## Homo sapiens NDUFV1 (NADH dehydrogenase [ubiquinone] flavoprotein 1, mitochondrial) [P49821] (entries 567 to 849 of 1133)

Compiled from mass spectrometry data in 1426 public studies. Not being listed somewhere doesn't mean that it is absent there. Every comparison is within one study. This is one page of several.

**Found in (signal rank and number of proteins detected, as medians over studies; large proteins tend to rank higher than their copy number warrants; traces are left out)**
- OVCAR-8 cells; #1700 of 6300 (2 studies, 1300 to 2000)
- tumor; #1700 of 6200 (1 study)
- head and neck squamous cell carcinoma tumor; #2000 of 9200 (1 study)
- MIA PaCa-2 cells; #1600 of 5600 (10 studies, middle half 1300 to 1800)
- brown adipocytes; #1200 of 3100 (1 study)
- umbilical vein endothelial cells; #1500 of 5400 (5 studies, 1100 to 2200)
- SK-N-BE(2) cells; #1700 of 6600 (2 studies, 850 to 2600)
- lung tumor; #1500 of 4700 (5 studies, 900 to 1600)
- U2OS cells; #1500 of 4800 (20 studies, middle half 1200 to 1900)
- KARPAS-45 cells; #1200 of 3400 (1 study)
- A-498 cells; #1600 of 5300 (2 studies, 1300 to 1800)
- platelets; #1300 of 3500 (5 studies, 1200 to 1900)
- aortic endothelial cells; #1700 of 6100 (2 studies, 1400 to 2000)
- UPMM3 cells; #1200 of 3200 (1 study)
- HSMM-C3 cells; #1400 of 4100 (1 study)
- Expi293F cells; #1300 of 3400 (1 study)
- H1944 cells; #1100 of 2700 (1 study)
- gastric tumor tissue immune cells; #870 of 1600 (1 study)
- ovarian clear cell carcinoma cells; #1700 of 6100 (1 study)
- monocyte-derived mature dendritic cells (Homo sapiens with Human alphaherpesvirus 1); #1400 of 3900 (1 study)
- breast cell lines; #1100 of 2300 (1 study)
- SeAx cells; #1300 of 3500 (1 study)
- HFF-1 cells; #1500 of 4700 (4 studies, 1200 to 1700)
- MOLT-4 cells; #1600 of 5600 (2 studies, 1400 to 1800)
- T47D cells; #1400 of 4300 (8 studies, middle half 1300 to 1600)
- glomerulus; #940 of 1800 (4 studies, 890 to 1100)
- SK-MEL-2 cells; #1800 of 6600 (1 study)
- mesenchymal stem cells; #1500 of 4800 (4 studies, 570 to 2000)
- monocyte-derived mature dendritic cells (Homo sapiens with Human alphaherpesvirus 2); #1400 of 3900 (1 study)
- DU145 cells; #1700 of 6200 (2 studies, 1700 to 1800)
- bronchial epithelial cells (Homo sapiens with Severe acute respiratory syndrome coronavirus 2); #1600 of 5400 (1 study)
- JHOC-5 cells; #1800 of 6900 (2 studies, 890 to 2800)
- HFE145 cells; #1100 of 2400 (1 study)
- mature monocyte-derived dendritic cells (Homo sapiens with human herpesvirus 2); #1400 of 3800 (1 study)
- meibomian gland carcinoma cells; #1400 of 3800 (1 study)
- SK-HEP-1 cells; #1300 of 3600 (1 study)
- THP-1 macrophages; #1700 of 5500 (7 studies, 780 to 2200)
- SCC13 cells; #1500 of 4400 (1 study)
- adipose tissue mast cells; #1200 of 3000 (1 study)
- UT-7 cells; #1700 of 5900 (1 study)
- foreskin fibroblasts; #1600 of 5100 (2 studies, 1200 to 2000)
- neutrophils; #1200 of 2900 (3 studies, 890 to 2100)
- monocyte-derived mature dendritic cells; #1400 of 3900 (1 study)
- proximal colon; #890 of 1600 (1 study)
- brainstem organoids; #1200 of 3000 (1 study)
- JeKo-1 cells; #1700 of 5500 (1 study)
- A431 cells; #1800 of 6200 (4 studies, 1500 to 2100)
- gingival epithelial cells; #760 of 1100 (1 study)
- 2-cell embryo; #1800 of 6100 (1 study)
- SaOS-2 cells; #1900 of 7000 (1 study)
- OKF6/TERT1 cells; #1500 of 4100 (1 study)
- BJ-5ta cells; #1800 of 6400 (1 study)
- SK-MEL-147 cells; #2000 of 8000 (1 study)
- macrophages; #1400 of 3600 (2 studies, 650 to 2100)
- gastric tumor tissue; #880 of 1500 (1 study)
- RPTEC/TERT1 cells; #1400 of 4000 (1 study)
- OE19 cells; #1300 of 3200 (1 study)
- pancreatic stellate cells; #1500 of 4200 (1 study)
- pleura; #1700 of 5500 (1 study)
- LS174T cells; #1600 of 4700 (2 studies)
- glioblastoma stem cells; #1300 of 2900 (2 studies, 970 to 1500)
- UM-UC-3 cells; #1500 of 4100 (2 studies, 1400 to 1600)
- myotubes; #1400 of 3700 (2 studies, 700 to 2100)
- adipose-derived stem cells; #1300 of 3100 (1 study)
- MDA-MB-231 cells; #1600 of 4700 (34 studies, middle half 1200 to 2000)
- HFF-1 cells (Homo sapiens with Human betaherpesvirus 5); #1700 of 5100 (1 study)
- mitral valve; #1300 of 3000 (1 study)
- Capan-2 cells; #1400 of 3600 (2 studies)
- mature monocyte-derived dendritic cells (Homo sapiens with human herpesvirus 1); #1400 of 3800 (1 study)
- SW1990 cells; #2000 of 7000 (1 study)
- trophectoderm stem cells; #1300 of 3000 (1 study)
- RPE1 cells; #1500 of 3800 (4 studies, 1100 to 2000)
- ME-1 cells; #1800 of 5800 (1 study)
- iPS cells; #1500 of 3800 (4 studies, 1000 to 2200)
- AsPC-1 cells; #1500 of 4000 (3 studies, 1300 to 1600)
- KBM-7 cells; #2100 of 7500 (1 study)
- tumor pericytes; #1800 of 5600 (1 study)
- urine; #1100 of 2300 (1 study)
- thymus; #1300 of 3100 (1 study)
- distal colon; #940 of 1600 (1 study)
- midbrain organoids; #1600 of 4400 (2 studies, 1100 to 2100)
- bone marrow reticulocytes; #1000 of 1700 (1 study)
- U937 cells; #1800 of 5800 (5 studies, 1300 to 2800)
- H9 embryonic stem cells; #1600 of 4600 (1 study)
- Flp-In T-REx 293 cells; #2200 of 8300 (1 study)
- LX-2 cells; #2100 of 7300 (2 studies, 2000 to 2100)
- imBMEP-A cells; #1400 of 3500 (1 study)
- SKOV3-IP1 cells; #1900 of 6300 (1 study)
- intervertebral disc; #910 of 1400 (1 study)
- stratum corneum; #1400 of 3500 (1 study)
- RS4;11 cells; #1900 of 5800 (1 study)
- Jurkat cells; #2000 of 6500 (14 studies, middle half 1600 to 2300)
- H1975 cells; #1300 of 3000 (1 study)
- SET-2 cells; #1900 of 5900 (1 study)
- KGN cells; #1600 of 4100 (3 studies, 1200 to 1900)
- SUIT-2 cells; #1200 of 2300 (2 studies)
- mature scar; #920 of 1400 (1 study)
- NALM-6 cells; #2200 of 8100 (1 study)
- HaCaT cells (Homo sapiens with Human alphaherpesvirus 1); #1900 of 5800 (1 study)
- BT-20 cells; #1900 of 6000 (2 studies, 1800 to 2100)
- epithelial cells; #1300 of 2900 (1 study)
- HT-1080 cells; #1800 of 5000 (5 studies, 1100 to 2300)
- ventricular zone; #1300 of 2600 (1 study)
- T-ALL cells; #1700 of 4800 (2 studies, 640 to 2800)
- intracellular in epithelial cells (Pseudomonas aeruginosa with Homo sapiens); #1600 of 4200 (1 study)
- gastric tumor stroma; #990 of 1500 (1 study)
- N/TERT keratinocytes; #1700 of 4700 (1 study)
- MM6 cells; #1900 of 5900 (1 study)
- RMG-1 cells; #1300 of 2500 (1 study)
- MKL-1 cells (Homo sapiens with Merkel cell polyomavirus); #1600 of 3900 (1 study)
- IMR-32 cells; #1400 of 3200 (1 study)
- HFFF-TERT fibroblasts (Homo sapiens with human cytomegalovirus); #1900 of 5800 (1 study)
- lung alveoli; #1000 of 1700 (1 study)
- sonicate fluid; #1300 of 2700 (1 study)
- mature monocyte-derived dendritic cells; #1600 of 3800 (1 study)
- Hep3B2.1-7 cells; #2100 of 6600 (1 study)
- HPAC cells; #1300 of 2400 (3 studies, 1200 to 1500)
- EBC-1 cells; #1800 of 5000 (2 studies, 1700 to 1900)
- patient-derived glioblastoma cells; #1700 of 4100 (1 study)
- HFE cells; #1100 of 1700 (1 study)
- THP-1 cells (Homo sapiens with Mycobacterium marinum); #1400 of 3100 (1 study)
- choroid plexus organoids; #2100 of 6300 (1 study)
- AC16 cells; #2100 of 6500 (2 studies, 1900 to 2300)
- Panc 10.05 cells; #1900 of 5500 (1 study)
- HEK293A cells; #1700 of 4400 (1 study)
- bone marrow leukemic blasts; #1200 of 2200 (1 study)
- SU-DIPGXIII cells; #1300 of 2600 (1 study)
- dermis; #1300 of 2500 (2 studies, 830 to 1800)
- H292 cells; #1100 of 1700 (1 study)
- thyroid; #1200 of 1900 (2 studies, 1100 to 1200)
- AGS cells; #1900 of 5300 (3 studies, 1900 to 2000)
- frontal lobe; #1400 of 3000 (1 study)
- WPMY-1 cells; #1500 of 3100 (1 study)
- podocytes; #1400 of 2900 (1 study)
- cardiac fibroblasts; #1500 of 3200 (2 studies, 1100 to 2000)
- NCI-H1650 cells; #1500 of 3300 (1 study)
- HFF cells infected with parasites (Toxoplasma gondii with Homo sapiens); #1700 of 4000 (1 study)
- femoral artery; #1600 of 3600 (1 study)
- monocytes; #1500 of 2900 (4 studies, 660 to 1900)
- WI-38 cells; #1400 of 2500 (1 study)
- placenta; #1400 of 2500 (1 study)
- blastocyst; #2100 of 5800 (1 study)
- metastatic tumor; #1300 of 2100 (1 study)
- H1688 cells; #1300 of 2200 (1 study)
- hTERT-BJ-5ta fibroblasts; #1300 of 2300 (1 study)
- HPDE cells; #1400 of 2500 (1 study)
- iPSC-derived cardiomyocyte differentiation culture; #1800 of 4400 (1 study)
- PL-21 cells; #2100 of 5700 (1 study)
- TIG-3 cells; #2300 of 6700 (1 study)
- umbilical cord blood; #1300 of 2200 (1 study)
- SW48 cells; #1600 of 3400 (1 study)
- Mono-Mac-6 cells; #2200 of 6000 (1 study)
- P12-ICHIKAWA cells; #1600 of 3300 (1 study)
- embryoid bodies; #2400 of 7200 (1 study)
- blood neutrophils; #1800 of 3900 (8 studies, middle half 1300 to 2100)
- blood platelets; #1600 of 3200 (3 studies, 1100 to 1600)
- neural stem cell spheroids; #1500 of 2600 (1 study)
- Huh-7 Lunet cells; #1500 of 2700 (1 study)
- 1BR3-hTERT cells; #2500 of 7400 (1 study)
- coronary artery smooth muscle cells; #1700 of 3600 (2 studies, 1700 to 1800)
- 2102Ep cells; #1600 of 3200 (1 study)
- trigeminal ganglion; #1400 of 2300 (1 study)
- OMM2.5 cells; #1700 of 3400 (1 study)
- H226 cells; #1700 of 3100 (1 study)
- lymph node; #1300 of 2000 (1 study)
- NCI-H292 cells; #1300 of 2000 (1 study)
- epidermis of skin equivalent; #1800 of 3700 (1 study)
- uterine fluid; #1500 of 2400 (1 study)
- bone marrow mesenchymal progenitor cells; #1800 of 3500 (1 study)
- MOLT-16 cells; #1700 of 3400 (1 study)
- QBI-293 cells; #2500 of 7000 (1 study)
- AC16 cells (Homo sapiens with Severe acute respiratory syndrome coronavirus 2); #2000 of 4400 (1 study)
- triple-negative breast cancer cells; #1400 of 2300 (1 study)
- MKN cells; #1400 of 2200 (1 study)
- HPAF-II cells; #1600 of 2700 (3 studies, 1100 to 1700)
- HK-2 cells (Homo sapiens with Severe acute respiratory syndrome coronavirus 2); #2000 of 4300 (1 study)
- CCRF-CEM cells; #1900 of 3600 (1 study)
- glioma stem cells; #2600 of 7000 (3 studies, 1800 to 2700)
- ACHN cells; #1800 of 3400 (1 study)
- carotid atherosclerotic plaque; #2100 of 4400 (1 study)
- hematopoietic stem cells; #1800 of 3500 (1 study)
- fibroblasts (Homo sapiens with Murine respirovirus); #2700 of 7300 (1 study)
- EGI-1 cells; #2400 of 5800 (1 study)
- NLF cells; #1900 of 3600 (1 study)
- ABC-1 cells; #1800 of 3300 (1 study)
- SUM159PT cells; #2400 of 5600 (5 studies, 1500 to 2600)
- SUP-T1 cells; #1600 of 2700 (2 studies, 1500 to 1800)
- NCI-H838 cells; #1800 of 3100 (1 study)
- Hs 766T cells; #1700 of 2700 (1 study)
- MDA-MB-415 cells; #2000 of 4000 (1 study)
- teratoma; #1900 of 3400 (1 study)
- Kasumi-1 cells; #2300 of 5200 (2 studies, 1700 to 3000)
- Caki-1 cells; #1900 of 3400 (1 study)
- articular chondrocytes; #2800 of 7200 (1 study)
- infrarenal aorta; #1600 of 2300 (1 study)
- SNU-423 cells; #2700 of 6600 (1 study)
- LGG275 astrocytoma cells; #2400 of 5300 (1 study)
- Patu-T cells; #1700 of 2800 (1 study)
- Caki-2 cells; #1900 of 3300 (1 study)
- ChiPS4 cells; #2100 of 3900 (1 study)
- Flp-In 293 cells; #3000 of 7700 (1 study)
- PEER cells; #2000 of 3400 (1 study)
- circulating osteoprogenitor cells; #1800 of 2900 (1 study)
- SGBS preadipocytes; #1800 of 2600 (1 study)
- HGEK-16 gingival keratinocytes (Homo sapiens with Aggregatibacter actinomycetemcomitans); #2000 of 3300 (1 study)
- PC-3 and PC-3M cells; #1800 of 2600 (1 study)
- ECRF24 cells; #2000 of 3300 (1 study)
- iPSC-derived midbrain progenitor cells; #2900 of 6700 (1 study)
- A1847 cells; #2300 of 4400 (1 study)
- HEK293T cells (Homo sapiens with Severe acute respiratory syndrome coronavirus 2); #2600 of 5200 (1 study)
- ERα-CALUX cells; #2500 of 4700 (1 study)
- BeWo b30 cells; #2300 of 4000 (1 study)
- honeycomb cyst airway; #2200 of 3500 (1 study)
- mammary xenograft tumor (Homo sapiens with Mus musculus); #3400 of 8100 (1 study)
- ALL-SIL cells; #2100 of 3300 (1 study)
- myoblasts; #2200 of 3400 (1 study)
- SiHa cells (Homo sapiens with Human papillomavirus type 16); #2400 of 3900 (1 study)
- ML-2 cells; #2900 of 5800 (1 study)
- LOUCY cells; #2300 of 3600 (1 study)
- HCC1937 cells; #2500 of 4100 (1 study)
- lymphoma cell lines; #3700 of 9100 (1 study)
- myoblasts (Homo sapiens with Zika virus); #2300 of 3300 (1 study)
- aortic valve; #2400 of 3800 (1 study)
- neuroblastoma cells; #2400 of 3800 (1 study)
- SQ20B cells; #2300 of 3200 (1 study)
- K029A cells; #3300 of 6600 (1 study)
- mammary epithelial and breast cancer cell lines; #2700 of 4300 (1 study)
- blood; #2400 of 3400 (1 study)
- H4 neuroglioma cells; #2400 of 3500 (1 study)
- iPSC-derived myoblasts; #3300 of 5700 (1 study)
- LPS141 cells; #3600 of 6600 (1 study)
- SEM cells; #4300 of 8100 (1 study)
- LM2 cells; #4800 of 7400 (1 study)

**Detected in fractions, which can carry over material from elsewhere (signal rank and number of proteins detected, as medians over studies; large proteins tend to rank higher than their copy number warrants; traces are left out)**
- angular gyrus, sarkosyl-insoluble fraction; #82 of 7500 (1 study)
- retina, RIPA buffer extract; #100 of 4600 (1 study)
- angular gyrus, Sarkosyl-soluble fraction; #110 of 4000 (1 study)
- substantia nigra, synaptosomes; #62 of 1100 (1 study)
- HCT116 cells, mitochondria; #87 of 1900 (2 studies, 59 to 120)
- skeletal muscle, mitochondria-enriched fraction; #73 of 1100 (1 study)
- retinal pigment epithelium, mitochondria-enriched fraction; #140 of 4100 (1 study)
- DOK cells, migrasomes; #110 of 2300 (1 study)
- HEK293T cells, mitochondria; #140 of 2800 (3 studies, 130 to 260)
- hippocampus, lysis buffer extract; #170 of 4300 (1 study)
- kidney tubulointerstitium, cellular fraction; #120 of 2000 (1 study)
- glomerulus, cellular fraction; #130 of 2300 (1 study)
- K562 cells, mitochondria; #160 of 3100 (1 study)
- NCI-H358 tumoroids, extracellular matrix extract; #160 of 2500 (1 study)
- brain, extracellular matrix; #120 of 1200 (1 study)
- U2OS cells, mitochondria-enriched membranes; #220 of 3900 (1 study)
- cerebral cortex, synaptoneurosomes; #270 of 5400 (1 study)
- brain white matter, myelin; #260 of 4600 (1 study)
- induced pluripotent stem cells, mitochondria-enriched membranes; #240 of 3300 (1 study)
- SH-SY5Y cells, cell surface; #200 of 2300 (1 study)
- SK-N-AS cells, plasma membrane; #290 of 4400 (1 study)
- fibroblasts, mitochondria; #230 of 2300 (1 study)
- myeloma plasma cells, cell surface; #210 of 2000 (1 study)
- SH-SY5Y cells, mitochondria; #260 of 3000 (1 study)
- cerebral cortex, insoluble fraction; #170 of 1200 (1 study)
- neuroblastoma xenograft, plasma membrane; #330 of 4300 (1 study)
- MOLM-13 cells, mitochondria; #240 of 2100 (1 study)
- kidney tubulointerstitium, extracellular matrix-enriched fraction; #200 of 1500 (1 study)
- K562 cells, SMA-resistant membranes; #140 of 710 (1 study)
- HEK293 cells, polysome fractions 9-10; #290 of 2900 (1 study)
- cerebral cortex, microvessels; #420 of 6100 (1 study)
- U2OS cells, mitochondria; #250 of 2100 (1 study)
- HL-60 cells, SMA-resistant membranes; #210 of 1400 (1 study)
- fibroblasts, mitochondria-enriched membranes; #320 of 3100 (1 study)
- frontal cortex, extracellular matrix; #180 of 900 (1 study)
- U2OS cells, mitochondrial membranes; #360 of 3600 (1 study)
- adipocytes, mitochondria; #270 of 2000 (1 study)
- iPSC-derived cortical neurons, insoluble fraction; #350 of 3200 (1 study)
- umbilical vein endothelial cells, mitochondria; #340 of 2900 (1 study)
- MDA-MB-231 cells, mitochondria; #290 of 2100 (1 study)
- spinal cord, synaptoneurosomes; #480 of 5500 (1 study)
- kidney organoids, extracellular matrix; #400 of 3500 (1 study)
- SK-N-BE(2)-C cells, plasma membrane; #480 of 4900 (1 study)
- T47D cells, mitochondria; #320 of 2100 (1 study)
- substantia nigra, neuromelanin granules; #300 of 1800 (1 study)
- HEK293 cells, mitochondria; #380 of 2900 (7 studies, 200 to 840)
- liver, low-speed pellet; #440 of 3600 (1 study)
- HCT116 cells, nucleus; #450 of 3500 (3 studies, 360 to 840)
- K562 cells, mitochondria insoluble fraction; #390 of 2700 (1 study)
- lung, insoluble fraction; #290 of 1400 (1 study)